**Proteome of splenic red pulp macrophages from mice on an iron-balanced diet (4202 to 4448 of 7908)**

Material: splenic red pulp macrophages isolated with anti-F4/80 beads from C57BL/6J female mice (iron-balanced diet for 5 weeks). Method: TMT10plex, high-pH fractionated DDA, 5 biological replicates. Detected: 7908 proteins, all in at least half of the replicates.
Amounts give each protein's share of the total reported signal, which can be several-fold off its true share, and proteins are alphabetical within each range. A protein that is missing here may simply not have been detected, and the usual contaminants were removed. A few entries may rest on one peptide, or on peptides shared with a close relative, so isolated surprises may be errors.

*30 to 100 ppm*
2310035C23Rik; Abcg1; Acad11; Akap8l; Alcam; Ankle2; Ankrd11; Ankrd28; Arf6; Arhgap10; Arid3a; Arl5a; Atf1; Atp5mk; BC017158; Bcl2l13; Bcl7b; Bmi1.
Bms1; Braf; Bri3bp; C9orf72; Cabin1; Camk1; Ccdc51; Ccnc; Cd226; Cd63; Cdk4; Ces1d; Chp1; Chtop; Clec12a; Clk3; Coasy; Cops8.
Cr1l; Crmp1; Ctnnbl1; Cxcr2; Ddb2; Ddx59; Dennd1a; Dennd5a; Dennd5b; Dhcr7; Diablo; Dip2c; Dph1; Dusp3; Protein Gm10320 (E9PW43); Ebp; Echdc1; Ehhadh.
Elmod2; Endod1; Entpd5; Exog; Extl3; Fbxo38; Fcgr4; Fcsk; Fgd3; Fis1; Foxk2; Fpr2; Gabarapl1; Gabpb1; Glrx5; Gm2a; Gmeb1; Gmeb2.
Gna11; Grsf1; Gtf2h1; Gtf2h4; H3f3a; Hif1an; Hint3; Hpse; Hspbp1; Icam2; Igkv1-135; Ipcef1; Isoc2a; Itgae; Itm2b; Jak2; Kat7; Kat8.
Kctd10; Kdm2b; Kdm5a; Kiaa0319l; Kiaa2013; Klra2; Kmt2a; Kpna1; Kpna4; Leng8; Lrmda; Lrpap1; Lrrfip2; Maoa; Map4k2; Mapk13; Max; Mblac2.
Mcee; Mcrs1; Mcur1; Med24; Mff; Mocs1; Mpp7; Mrpl21; Mrpl48; Mzb1; Nabp1; Nagpa; Nav3; Ncapg2; Ndc1; Ndufb4; Ndufb6; Nedd8.
Nfic; Nip7; Nme3; Nol9; Nop14; Nrde2; Nrm; Nsmce4a; Nubp1; Nudcd3; Nudt4; Nup35; Ogg1; Orc1; Orc3; Osbpl1a; Osbpl7; Patl1.
Paxip1; Pdp1; Pdxp; Pfdn2; Pfkfb2; Phf10; Pigu; Pik3r5; Pirb; Plekha1; Plgrkt; Pnpla8; Pnpo; Polr2k; Ppcs; Ppp2cb; Prim2; Psmf1.
Ptdss2; Pycr3; Q9D937; R3hcc1l; Rab30; Rab6a; Rabgef1; Rad1; Rbm8a; Rcn1; Reep3; Retreg3; Rexo4; Rfk; Rfx1; Rhoh; Ric1; Rpl22l1.
Rprd1b; Runx1; S100a10; Saal1; Scaf1; Sdcbp; Sdf2; Sec14l1; Serpinb1c; Serping1; Setd1a; Setd1b; Sh3pxd2a; Sharpin; Shcbp1; Siae; Sidt2; Slc1a5.
Slc25a21; Slc9a6; Smg7; Snta1; Snx16; Snx30; Sowahc; Spag7; Srf; Srp9; Stambpl1; Stard10; Stau1; Susd2; Sypl1; Szt2; Taco1; Tapt1.
Tbca; Tmem258; Tmx4; Tnrc18; Trappc1; Trappc6b; Triml1; Trip10; Trub1; Tsc2; Tspan13; Txnl4a; Ube2g1; Unc93b1; Use1; Usp33; Vtn; Wdr41.
Wdr45b; Ybx1; Yipf3; Ypel5; Yrdc; Ythdf3; Zbtb11; Zdhhc20; Zfp780b; Zftraf1; Zfyve26; Znf385a; Zranb2.